Title: Homo sapiens Rho guanine nucleotide exchange factor 17 (ARHGEF17) (entries 1 to 191 of 383)

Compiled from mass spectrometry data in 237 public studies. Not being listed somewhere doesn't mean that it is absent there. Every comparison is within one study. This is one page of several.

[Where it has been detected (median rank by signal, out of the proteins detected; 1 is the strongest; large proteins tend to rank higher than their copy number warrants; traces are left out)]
- fibroblasts (Homo sapiens with Murine respirovirus); no. 770 of 7300 (1 study)
- mesangial cells; no. 1100 of 6800 (1 study)
- HFFF2 cells; no. 1200 of 6700 (1 study)
- MRC-5 cells (Homo sapiens with Simian adenovirus Y25 with Severe acute respiratory syndrome coronavirus 2); no. 1300 of 5900 (1 study)
- valve interstitial cells; no. 1500 of 7600 (1 study)
- MRC-5 cells; no. 1400 of 5900 (1 study)
- kidney tubular epithelial cells; no. 1900 of 9200 (1 study)
- lentoid bodies; no. 1800 of 8700 (1 study)
- HFFF-TERT fibroblasts (Homo sapiens with Vaccinia virus); no. 1700 of 6900 (2 studies, 1400 to 1900)
- HFFF-TERT fibroblasts; no. 1700 of 6900 (2 studies, 1400 to 1900)
- osteoblasts; no. 1700 of 7100 (1 study)
- mesenchymal stem cells; no. 1700 of 6900 (2 studies, 1400 to 2000)
- D283 Med cells; no. 2000 of 9600 (1 study)
- glomeruli; no. 1300 of 3800 (2 studies, 960 to 1700)
- bone marrow mesenchymal progenitor cells; no. 1300 of 3500 (1 study)
- lymphoma cell lines; no. 2100 of 9100 (1 study)
- synovial membrane; no. 1800 of 7000 (1 study)
- SCaBER cells; no. 1700 of 5400 (1 study)
- glomerulus; no. 980 of 1800 (2 studies, 740 to 1200)
- tumor; no. 1900 of 6200 (1 study)
- pancreatic neuroendocrine neoplasm; no. 2000 of 7000 (1 study)
- synovial fibroblasts; no. 1900 of 6000 (1 study)
- breast tumor; no. 1600 of 4000 (2 studies, 1500 to 1700)
- foreskin fibroblasts; no. 2200 of 7200 (1 study)
- HFFF-TERT fibroblasts (Homo sapiens with Human betaherpesvirus 5); no. 2200 of 7000 (2 studies, 1400 to 2900)
- MO3.13 cells; no. 1200 of 2000 (1 study)
- kidney tubulointerstitium; no. 2200 of 6800 (1 study)
- melanoma; no. 2300 of 7300 (1 study)
- Hs 578T cells; no. 2100 of 5600 (2 studies, 1400 to 2700)
- bone marrow mesenchymal stromal cells; no. 1900 of 4800 (2 studies, 1600 to 2300)
- kidney cortex; no. 2200 of 6200 (1 study)
- myoblasts; no. 1700 of 3400 (1 study)
- skin fibroblasts; no. 1900 of 4500 (5 studies, 1100 to 2700)
- thoracic aorta; no. 2400 of 6800 (1 study)
- iPSC-derived retinal pigment epithelium; no. 2500 of 7600 (1 study)
- interventricular septum; no. 2200 of 5400 (1 study)
- myoblasts (Homo sapiens with Zika virus); no. 1700 of 3300 (1 study)
- HSMM-C3 cells; no. 1900 of 4100 (1 study)
- cardiac endothelial cells; no. 2700 of 8400 (1 study)
- BJ fibroblasts; no. 1500 of 2500 (1 study)
- BJ-5ta cells; no. 2400 of 6400 (1 study)
- lung endothelial cells; no. 2800 of 8500 (1 study)
- fibroblasts; no. 2600 of 7300 (3 studies, 760 to 4700)
- kidney tubules; no. 2200 of 5000 (1 study)
- U2OS cells; no. 2700 of 7400 (7 studies, 1000 to 4900)
- TIG-3 cells; no. 2600 of 6700 (1 study)
- colorectal tumor; no. 3000 of 8000 (2 studies, 1300 to 4600)
- kidney endothelial cells; no. 3100 of 8500 (1 study)
- hepatic stellate cells; no. 2700 of 6400 (1 study)
- peripheral blood leukemia cells; no. 2500 of 5600 (2 studies, 1900 to 3100)
- paraganglioma; no. 2000 of 3500 (1 study)
- HFFF2 cells (Homo sapiens with Human betaherpesvirus 5); no. 2800 of 6800 (1 study)
- adipose-derived stem cells; no. 1900 of 3100 (1 study)
- bone marrow mesenchymal stem cells; no. 2800 of 7100 (1 study)
- dermal fibroblasts; no. 2600 of 5800 (6 studies, 2000 to 3600)
- HFF-1 cells (Homo sapiens with Human betaherpesvirus 5); no. 2400 of 5100 (1 study)
- liver sinusoidal endothelial cells; no. 2800 of 6800 (1 study)
- esophagus; no. 2000 of 3400 (1 study)
- aortic smooth muscle cells; no. 2500 of 5300 (1 study)
- RH36 cells; no. 2300 of 4300 (1 study)
- heart left ventricle; no. 2600 of 5500 (3 studies, 1400 to 3500)
- iPSC-derived endothelial cells; no. 2900 of 6700 (1 study)
- cultured adipocytes; no. 2700 of 6000 (1 study)
- liver endothelial cells; no. 3300 of 8400 (1 study)
- NCI-H292 cells; no. 2800 of 6000 (1 study)
- subcutaneous adipose tissue; no. 2200 of 3900 (1 study)
- pancreatic stroma; no. 2600 of 5300 (1 study)
- lung; no. 3400 of 8800 (3 studies, 2700 to 5000)
- retinal pigment epithelium; no. 3100 of 7100 (1 study)
- NIH:OVCAR-3 cells; no. 2600 of 4900 (1 study)
- right atrial appendage; no. 2300 of 3900 (1 study)
- 1BR3-hTERT cells; no. 3200 of 7400 (1 study)
- femoral artery; no. 2200 of 3600 (1 study)
- colon submucosa/wall; no. 2000 of 3000 (1 study)
- skin; no. 2400 of 4200 (2 studies, 1700 to 3100)
- neural stem cells; no. 3500 of 8400 (2 studies, 2800 to 4100)
- mitral valve; no. 2100 of 3000 (1 study)
- HFFF-TERT fibroblasts (Homo sapiens with human cytomegalovirus); no. 2900 of 5800 (1 study)
- OVCAR-8 cells; no. 3000 of 6300 (2 studies, 2400 to 3700)
- cholangiocytes; no. 3300 of 7500 (1 study)
- HFF-1 cells; no. 3300 of 7200 (2 studies, 2200 to 4300)
- dental pulp stem cells; no. 2500 of 4400 (1 study)
- pancreatic tumor; no. 3500 of 8200 (2 studies, 3200 to 3800)
- SNU-387 cells; no. 3100 of 6300 (2 studies, 1800 to 4400)
- right atrium; no. 2800 of 5200 (1 study)
- brain endothelial cells; no. 3600 of 8500 (1 study)
- bone marrow stromal stem cells; no. 2400 of 3700 (1 study)
- prefrontal cortex; no. 3600 of 8500 (1 study)
- cancer-associated fibroblasts; no. 3200 of 6700 (2 studies, 2500 to 4000)
- RCC4 cells; no. 3200 of 6300 (1 study)
- A-498 cells; no. 3500 of 7400 (1 study)
- gingival fibroblasts (Homo sapiens with Human alphaherpesvirus 1); no. 2900 of 5200 (1 study)
- osteosarcoma cells; no. 3400 of 7100 (1 study)
- pericytes (Homo sapiens with Human immunodeficiency virus 1 with Severe acute respiratory syndrome coronavirus 2); no. 3300 of 6500 (1 study)
- pericytes (Homo sapiens with Severe acute respiratory syndrome coronavirus 2); no. 3300 of 6500 (1 study)
- giant cell tumor of bone cells; no. 3500 of 7000 (1 study)
- pericytes; no. 3300 of 6500 (1 study)
- KURAMOCHI cells; no. 3000 of 5100 (1 study)
- midbrain organoids; no. 3300 of 6300 (1 study)
- ERα-CALUX cells; no. 2900 of 4700 (1 study)
- brain; no. 3300 of 6300 (1 study)
- coronary artery smooth muscle cells; no. 2600 of 3800 (1 study)
- lung tumor; no. 3400 of 6600 (2 studies, 3400 to 3500)
- iPSC-derived astrocytes; no. 3500 of 6900 (3 studies, 3400 to 4400)
- dermal microvascular endothelial cells; no. 3400 of 6500 (1 study)
- ovarian tumor; no. 3900 of 8100 (2 studies, 2800 to 5000)
- CaOV3 cells; no. 3100 of 5000 (1 study)
- SCC13 cells; no. 2900 of 4400 (1 study)
- exocrine pancreas parenchyma; no. 3300 of 5900 (1 study)
- iPSC-derived astrocytes (Homo sapiens with JC polyomavirus); no. 3800 of 7600 (1 study)
- peripheral blood AML blasts; no. 3200 of 5500 (1 study)
- left ventricle; no. 3600 of 6700 (2 studies, 3500 to 3600)
- BT-474 cells; no. 3800 of 7300 (2 studies, 2900 to 4700)
- SK-MEL-147 cells; no. 3900 of 8000 (1 study)
- RD cells; no. 3900 of 7700 (2 studies, 1400 to 6400)
- NCI-H1975 cells; no. 4000 of 7900 (1 study)
- bronchial epithelial cells (Homo sapiens with Severe acute respiratory syndrome-related coronavirus); no. 3300 of 5400 (1 study)
- MDA-MB-468 cells; no. 4200 of 8800 (2 studies, 3800 to 4500)
- adrenal gland; no. 3700 of 6900 (2 studies, 3200 to 4300)
- iPSC-derived cardiomyocytes; no. 4200 of 8800 (2 studies, 1600 to 6700)
- aortic endothelial cells; no. 4200 of 8600 (1 study)
- T47D cells; no. 3400 of 5800 (2 studies, 2900 to 4000)
- temporal artery; no. 2900 of 4200 (1 study)
- fibroblasts (Homo sapiens with Human betaherpesvirus 5); no. 3700 of 6900 (1 study)
- endothelial colony forming cells; no. 4100 of 8300 (1 study)
- BLM cells; no. 4000 of 7700 (1 study)
- A549 cells (Homo sapiens with Influenza A virus); no. 3900 of 7300 (2 studies, 1700 to 6200)
- OVSAHO cells; no. 3300 of 5000 (1 study)
- carotid atherosclerotic plaque; no. 3100 of 4400 (1 study)
- blood outgrowth endothelial cells; no. 4300 of 8300 (1 study)
- GAMG cells; no. 3900 of 7000 (2 studies, 3000 to 4800)
- embryonic stem cells; no. 4500 of 9300 (2 studies, 4500 to 4600)
- astrocytes; no. 3500 of 5600 (1 study)
- kidney; no. 3500 of 5400 (2 studies, 3100 to 3900)
- MDA-MB-231 cells; no. 4100 of 7300 (8 studies, middle half 3200 to 4900)
- SaOS-2 cells; no. 4000 of 7000 (1 study)
- bronchial epithelial cells (Homo sapiens with Severe acute respiratory syndrome coronavirus 2); no. 3500 of 5400 (1 study)
- renal proximal tubular epithelial cells; no. 4200 of 7500 (1 study)
- myocardium; no. 3700 of 6000 (1 study)
- MCF7 and T47D cells; no. 4200 of 7400 (1 study)
- H4 cells; no. 3500 of 5100 (1 study)
- astrocytes (Homo sapiens with Severe acute respiratory syndrome coronavirus 2); no. 3600 of 5600 (1 study)
- hTERT RPE-1 cells; no. 4300 of 7800 (2 studies, 3800 to 4800)
- renal proximal tubular epithelial cells (Homo sapiens with BK polyomavirus); no. 4300 of 7500 (1 study)
- iPSC-derived neural cells; no. 4500 of 8300 (1 study)
- bronchial epithelial cells; no. 3600 of 5500 (1 study)
- astrocytes (Homo sapiens with Human immunodeficiency virus 1 with Severe acute respiratory syndrome coronavirus 2); no. 3700 of 5600 (1 study)
- HUVEC; no. 4700 of 8900 (2 studies, 4100 to 5300)
- TT cells; no. 4500 of 8100 (1 study)
- SK-MEL-28 cells; no. 5300 of 11000 (1 study)
- articular chondrocytes; no. 4300 of 7200 (1 study)
- Huh7 cells; no. 5200 of 10000 (2 studies, 4100 to 6200)
- granulosa cells; no. 3900 of 5700 (1 study)
- SH-SY5Y cells; no. 4800 of 8700 (7 studies, 3400 to 6600)
- BE(2)-C cells; no. 4500 of 7400 (1 study)
- medulloblastoma; no. 4700 of 8200 (1 study)
- COR-L24 cells; no. 4800 of 8500 (1 study)
- breast; no. 4500 of 7300 (1 study)
- medulloblastoma tumor; no. 4800 of 8300 (1 study)
- fibroblasts (Homo sapiens with human cytomegalovirus); no. 4300 of 6600 (1 study)
- microglia; no. 4500 of 7200 (1 study)
- embryoid bodies; no. 4500 of 7200 (1 study)
- LPS141 cells; no. 4900 of 8200 (1 study)
- HMC3 cells; no. 4900 of 8100 (2 studies, 4700 to 5100)
- NCI-H2030 cells; no. 4900 of 7900 (1 study)
- BT-549 cells; no. 4700 of 7500 (1 study)
- MCF7 cells; no. 4700 of 7300 (4 studies, 1900 to 5300)
- HCT116 cells; no. 4500 of 6700 (3 studies, 3400 to 5800)
- MAST109 cells; no. 5200 of 8700 (1 study)
- LM2 cells; no. 4800 of 7400 (1 study)
- LS180 cells; no. 5900 of 11000 (1 study)
- urothelial cells; no. 4900 of 7500 (1 study)
- urothelial cells (Homo sapiens with BK polyomavirus); no. 5000 of 7500 (1 study)
- cancer cell lines; no. 4900 of 7300 (1 study)
- HT-1080 cells; no. 5300 of 8500 (2 studies, 5100 to 5500)
- Mast97 cells; no. 5400 of 8700 (1 study)
- iPSC-derived neuronal cells; no. 5000 of 7600 (1 study)
- KCNR cells; no. 5400 of 8700 (1 study)
- KBM-7 cells; no. 5100 of 7500 (1 study)
- prostate cancer cells; no. 5700 of 9600 (1 study)
- MD55A3 cells; no. 5100 of 7700 (1 study)
- IMR-90 cells; no. 5200 of 7500 (1 study)
- SU.86.86 cells; no. 5300 of 7900 (1 study)
- BT-20 cells; no. 5600 of 8100 (1 study)
- SK-MEL-2 cells; no. 5600 of 8000 (1 study)
- Merkel cell carcinoma xenograft tumor (Homo sapiens with Mus musculus); no. 6700 of 11000 (1 study)
- HaCaT cells; no. 6200 of 9000 (2 studies, 5800 to 6600)
- 1321N1 cells; no. 7100 of 11000 (1 study)

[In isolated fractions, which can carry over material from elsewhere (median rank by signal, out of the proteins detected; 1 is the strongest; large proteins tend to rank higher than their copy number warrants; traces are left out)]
- fibroblasts, cytosol; no. 890 of 6100 (1 study)
- cerebral cortex, microvessels; no. 950 of 6100 (1 study)
- fibroblasts, cytosol (Homo sapiens with Murine respirovirus); no. 1000 of 5900 (1 study)